== CENPI (Centromere protein I) in Homo sapiens ==

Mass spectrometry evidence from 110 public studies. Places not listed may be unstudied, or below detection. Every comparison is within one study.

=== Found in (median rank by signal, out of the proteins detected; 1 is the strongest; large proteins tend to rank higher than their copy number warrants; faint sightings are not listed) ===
T-ALL cells [rank 2600 of 7500 (1 study)]
brain microvascular endothelial cells [rank 2300 of 4100 (2 studies, 2000 to 2600)]
BT-549 cells [rank 3300 of 7500 (1 study)]
SH-SY5Y cells [rank 3800 of 9400 (3 studies, 3200 to 4000)]
SEM cells [rank 3600 of 8100 (1 study)]
HMC3 cells [rank 3600 of 8200 (1 study)]
HEK293T cells [rank 3800 of 8100 (7 studies, 2900 to 6500)]
CD4+ T cells [rank 3800 of 7700 (2 studies, 3000 to 4500)]
T-REx-293 cells [rank 4200 of 8900 (1 study)]
embryonic stem cells [rank 4200 of 9300 (2 studies, 3400 to 5100)]
CD8+ CAR-T cells [rank 3500 of 6400 (1 study)]
fibroblasts [rank 3900 of 7600 (1 study)]
OCI-Ly1 cells [rank 4100 of 7900 (1 study)]
H1299 cells [rank 4000 of 7500 (2 studies, 3500 to 4600)]
MIA PaCa-2 cells [rank 4200 of 7800 (2 studies, 2900 to 5600)]
Flp-In T-REx 293 cells [rank 4400 of 8300 (1 study)]
NCI-H660 cells [rank 4700 of 9500 (1 study)]
glioblastoma cells [rank 4200 of 7200 (1 study)]
cervical squamous cell carcinoma cells [rank 4000 of 6300 (1 study)]
HAP1 cells [rank 4200 of 7200 (5 studies, 3600 to 5500)]
NALM-6 cells [rank 4500 of 8100 (1 study)]
U937 cells [rank 4200 of 7300 (1 study)]
THP-1 cells [rank 4200 of 7100 (1 study)]
SUM159PT cells [rank 4300 of 7200 (1 study)]
NCI-H2030 cells [rank 4600 of 7900 (1 study)]
Jurkat cells [rank 4600 of 7700 (1 study)]
K562 cells [rank 4700 of 8200 (2 studies, 4500 to 4900)]
embryoid bodies [rank 5100 of 9500 (1 study)]
SKOV3-IP1 cells [rank 4300 of 6300 (1 study)]
induced pluripotent stem cells [rank 5300 of 9600 (1 study)]
Huh7 cells (Homo sapiens with Severe acute respiratory syndrome coronavirus 2) [rank 4700 of 7600 (1 study)]
Merkel cell carcinoma xenograft tumor (Homo sapiens with Mus musculus) [rank 5600 of 11000 (1 study)]
293T cells (Homo sapiens with Severe acute respiratory syndrome coronavirus 2) [rank 4800 of 7600 (1 study)]
293T cells [rank 4800 of 7600 (1 study)]
U2OS cells [rank 4500 of 6700 (3 studies, 4300 to 6400)]
HEK293 cells [rank 5100 of 8400 (6 studies, 4800 to 6300)]
KM12 cells [rank 4700 of 6700 (1 study)]
LM2 cells [rank 4800 of 7100 (1 study)]
PC-3 cells [rank 5500 of 9000 (1 study)]
KYSE-270 cells [rank 5200 of 8300 (1 study)]
iPSC-derived astrocytes (Homo sapiens with JC polyomavirus) [rank 5000 of 7600 (1 study)]
PANC-1 cells [rank 5400 of 8600 (1 study)]
A549 cells (Homo sapiens with Influenza A virus) [rank 5400 of 8600 (1 study)]
HT-1080 cells [rank 5600 of 8900 (1 study)]
HEK293 Flp-In cells [rank 5400 of 8400 (1 study)]
LPS141 cells [rank 5400 of 8200 (1 study)]
MDA-MB-231 cells [rank 5300 of 7900 (2 studies, 4300 to 6400)]
MDA-MB-468 cells [rank 6200 of 11000 (1 study)]
foreskin fibroblasts [rank 5800 of 9000 (1 study)]
MM.1S cells [rank 5600 of 8300 (1 study)]
LNCaP cells [rank 5800 of 8800 (1 study)]
Huh7 cells [rank 6000 of 9200 (2 studies, 4600 to 7400)]
MCF7 cells [rank 5700 of 8200 (2 studies, 5400 to 5900)]
SK-MEL-28 cells [rank 6800 of 11000 (1 study)]
HCT116 cells [rank 7100 of 11000 (1 study)]
iPSC-derived cardiomyocytes [rank 7400 of 11000 (1 study)]
LS180 cells [rank 7500 of 11000 (1 study)]

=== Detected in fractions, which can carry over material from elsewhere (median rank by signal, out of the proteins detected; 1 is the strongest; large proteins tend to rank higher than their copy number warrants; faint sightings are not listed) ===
RPE1 cells, chromatin [rank 1300 of 4600 (1 study)]

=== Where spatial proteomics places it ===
chromatin [U2OS cells]
nucleus [NCI-H1975 cells, NCI-H727 cells]
nucleoplasm [HEK293 cells]

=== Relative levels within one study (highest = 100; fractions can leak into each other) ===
HEK293T cells 100, U2OS cells 76, RPE1 cells 58, HCT116 cells 46
fractions of neural stem cells: nucleus 100, whole 23, cytosol 23

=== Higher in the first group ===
EBV infection (4 days) vs uninfected [primary B cells isolated from human peripheral blood and cultured]: 6.6× (n=3)
EBV infection (7 days) vs uninfected [primary B cells isolated from human peripheral blood and cultured]: 7× (n=3)
EBV infection (14 days) vs uninfected [primary B cells isolated from human peripheral blood and cultured]: 6.8× (n=3)
EBV infection (28 days) vs uninfected [primary B cells isolated from human peripheral blood and cultured]: 6.5× (n=3)
MLN4924 (2 µM, 24 h) vs DMSO [human HEK293T cells]: 1.9× (n=3)
chronic heat stress 39 °C for 4 days vs 37 °C, Hsp90α knockout [human HEK293T cells]: 1.7× (n=3)
day 10 of neuronal differentiation vs undifferentiated iPSCs [human KOLF2.1J iPSCs differentiated into neurons in culture]: 2.8× (n=5)
day 14 of neuronal differentiation vs undifferentiated iPSCs [human KOLF2.1J iPSCs differentiated into neurons in culture]: 5.7× (n=5)
day 21 of neuronal differentiation vs undifferentiated iPSCs [human KOLF2.1J iPSCs differentiated into neurons in culture]: 3.3× (n=5)
day 9 of differentiation vs day 0 iPSCs [human Ff-I01 iPSCs differentiated into hepatocyte-like cells in 2D culture]: 1.8× (n=3)
squamous cell carcinoma vs adenocarcinoma [early-stage non-small cell lung cancer tumours]: 1.7× (n=32)
large cell carcinoma vs adenocarcinoma [early-stage non-small cell lung cancer tumours]: 1.7× (n=22)
large cell neuroendocrine carcinoma vs adenocarcinoma [early-stage non-small cell lung cancer tumours]: 2.9× (n=10)
MPP8 knockout vs non-targeting control [human SK-N-BE2 neuroblastoma cells expressing Cas9]: 1.6× (n=3)
MVA infection (12 h) vs mock-infected (12 h) [PMA-differentiated human THP-1 macrophages]: 1.3× (n=2)
DON plus prostratin vs untreated [human U1 promonocytic cells latently infected with HIV-1]: 1.4× (n=3)
H2O2 (60 min) vs untreated [chromatin fraction of human U2OS cells]: 1.8× (n=4)
DON vs untreated [human U937 promonocytic cells]: 1.4× (n=3)

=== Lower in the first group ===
LPS (24 h) vs untreated [differentiated polarized monolayers of human ARPE-19 cells]: 1.3× (n=3)
covalent PIN1 inhibitor CL41 vs DMSO [cultured human cells]: 1.4× (n=2)
5 µM FRB44 vs untreated [patient-derived GNS166 glioma stem cells cultured as adherent neural stem cell cultures]: 2× (n=4)
5 µM FRB56 vs untreated [patient-derived GNS166 glioma stem cells cultured as adherent neural stem cell cultures]: 1.7× (n=4)
CB039 (24 h) vs DMSO [human HCT-116 colon cancer cells]: 2.9× (n=4)
CB093 (24 h) vs DMSO [human HCT-116 colon cancer cells]: 2.7× (n=4)
auxin-induced UPF1 depletion (24 h) vs DMSO [human HCT116 cells with auxin-inducible degron-tagged UPF1]: 1.5× (n=4)
BI03058451 (1 µM, 24 h) vs DMSO [human HEK293 cells]: 1.3× (n=3)
DMAC1 knockout vs wild type [human HEK293T cells]: quantified only in wild type (n=3)
replicative senescent vs proliferative [NP-40-insoluble fraction of human IMR90 lung fibroblasts]: 3.5× (n=4)
replicative senescent vs proliferative, both ATP-supplemented [NP-40-insoluble fraction of human IMR90 lung fibroblasts]: 3.4× (n=4)
replicative senescent vs proliferative [NP-40-soluble fraction of human IMR90 lung fibroblasts]: 2.3× (n=4)
replicative senescent vs proliferative [total lysate of human IMR90 lung fibroblasts]: 2.7× (n=4)
Inflachromene (5 days) vs untreated [proliferative early-passage human IMR90 lung fibroblasts]: quantified only in untreated (n=3)
DMAG-17 (3 days) vs untreated [proliferative early-passage human IMR90 lung fibroblasts]: 2.7× (n=3)
serum starvation (0.01% FBS, 1 day) vs complete medium [proliferative early-passage human IMR90 lung fibroblasts]: 3.3× (n=3)
hydrogen peroxide (2 h, lysed 24 h later) vs untreated [proliferative early-passage human IMR90 lung fibroblasts]: 1.9× (n=3)
replicative senescence vs proliferative cells [human IMR90 lung fibroblasts]: 1.9× (n=4)
replicative senescence vs proliferative [human IMR90 lung fibroblasts]: 1.5× (n=4)
replicative senescence vs proliferative, both treated with 8 uM Bortezomib for 4 h [human IMR90 lung fibroblasts]: 1.6× (n=4)
day 7 of neuronal induction vs undifferentiated iPSCs [human iPSC-derived cells carrying doxycycline-inducible NGN2, cultured feeder-free]: quantified only in iPSC (n=3)
iPSC-derived endothelial cells (day 21) vs undifferentiated iPSCs [human iPSC-derived endothelial cells vs human induced pluripotent stem cells]: quantified only in iPSC (n=3)
day 17 of differentiation vs day 0 [human induced pluripotent stem cells differentiated into keratinocytes in culture]: 1.8× (n=5)
day 5 vs day 0 of doxycycline-induced NGN3 differentiation [human NGN3-inducible iPSC-derived neurons (NGN3m line) differentiated in culture]: quantified only in Day 0 (n=3)
day 21 of differentiation vs day 0 iPSCs [human Ff-I01 iPSCs differentiated into hepatocyte-like cells in 2D culture]: 1.7× (n=3)
chronic BRAF-inhibitor resistant vs parental, both DMSO-treated [human K029A melanoma cells]: 1.6× (n=3)
differentiation day 2 (48 h) vs proliferating myoblasts (day -1) [immortalized human KM155C25 skeletal muscle satellite cells]: 1.3× (n=3)
differentiation day 3 (72 h) vs proliferating myoblasts (day -1) [immortalized human KM155C25 skeletal muscle satellite cells]: 1.5× (n=3)
differentiation day 4 (96 h) vs proliferating myoblasts (day -1) [immortalized human KM155C25 skeletal muscle satellite cells]: 1.6× (n=3)
tamoxifen-resistant (TAMR) vs parental, both serum-starved and unstimulated [human MCF7 breast cancer cells]: 1.8× (n=3)
palbociclib (7 days) vs DMSO, in serum-containing medium [human MDA-MB-231 breast cancer cells]: 1.6× (n=2)
palbociclib (7 days) vs DMSO, serum-free medium for the last 24 h [human MDA-MB-231 breast cancer cells]: 1.7× (n=3)
doxycycline-induced CTTN knockdown vs uninduced [Mel-167 circulating melanoma tumor cell line with doxycycline-inducible CTTN shRNA]: 3.4× (n=3)
IFN-γ (48 h) vs no IFN-γ, both with PTP4A1 siRNA [human NCI-H1944 lung adenocarcinoma cells]: 1.5× (n=3)
doxycycline-induced CDS2 knockout vs DMSO vehicle [human OMM2.5 uveal melanoma cells expressing Cas9 with a doxycycline-inducible CDS2 sgRNA]: 1.7× (n=3)
RMC-7977 (24 h) vs DMSO [human PANC-1 pancreatic cancer cells]: 1.9× (n=3)
RMC-7977 (168 h) vs DMSO [human PANC-1 pancreatic cancer cells]: 3× (n=3)
JNJ-64619178 plus indisulam (96 h) vs DMSO [human PSN1 pancreatic cancer cells]: 1.9× (n=8)
differentiation for 10 days vs undifferentiated, wild type [human SH-SY5Y neuroblastoma cells]: quantified only in WT undifferentiated (n=3)
Pladienolide B (1.5 nM, 48 h) vs untreated [human SW620 colorectal adenocarcinoma cells]: 1.4× (n=3)
temozolomide for 6 days vs untreated [human U251 glioblastoma cells under continuous temozolomide treatment]: 1.6× (n=5)
temozolomide for 10 days vs untreated [human U251 glioblastoma cells under continuous temozolomide treatment]: 1.9× (n=5)
Nutlin-3a (24 h) vs DMSO, in parental cells [human U2OS osteosarcoma cells]: 2.2× (n=10)
Nutlin-3a (24 h) vs DMSO, in RFX7 knock-out cells [human U2OS osteosarcoma cells]: 1.9× (n=10)

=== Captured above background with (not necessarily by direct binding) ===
PLK1-3HA pull-down vs control pull-down [anti-HA pull-downs from human cultured cells arrested in mitosis with nocodazole and treated with BI-2536]: 14× (n=6)
EYA4-APEX vs cytosolic APEX [APEX proximity-labelling streptavidin pull-downs from human HEK293 cells expressing mu-opioid receptor]: 5.6× (n=3)
anti-SUMO2/3 IP vs control IgG IP, in wild-type cells [immunoprecipitates from human U2OS cells]: quantified only in WT SUMO2/3 IP (n=3)

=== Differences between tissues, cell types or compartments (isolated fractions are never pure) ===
nucleus vs whole cell input [human neural stem cells]: 4.3× higher (n=4)
nucleus vs cytosol [human neural stem cells]: 4.4× higher (n=4)

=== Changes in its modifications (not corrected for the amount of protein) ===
S284 phosphorylation (Q92674): orthochromatic stage vs polychromatophilic stage [FACS-sorted erythroid cells from in vitro differentiation of human CD34+ hematopoietic stem and progenitor cells]: 3.3× higher (n=4)
S284 phosphorylation (Q92674): MRTX1257 (24 h) vs DMSO [human NCI-H358 lung cancer cells]: 1.5× higher (n=4)
S284 phosphorylation (Q92674): copanlisib (24 h) vs vehicle control (24 h) [human pancreatic ductal adenocarcinoma cells]: 1.9× higher (n=3)
S284 phosphorylation (Q92674): copanlisib plus subasumstat (24 h) vs vehicle control (24 h) [human pancreatic ductal adenocarcinoma cells]: 1.6× higher (n=3)
S284 phosphorylation (Q92674): 4 days vs 0 min of differentiation [human pluripotent stem cells differentiating into cerebral organoids]: 1.6× higher (n=4)
S284 phosphorylation (Q92674): 8 days vs 0 min of differentiation [human pluripotent stem cells differentiating into cerebral organoids]: 2.2× higher (n=4)
S284 phosphorylation (Q92674): LB-100 (4 µM, 12 h) vs untreated [human SW-480 colorectal adenocarcinoma cells]: 1.6× lower (n=4)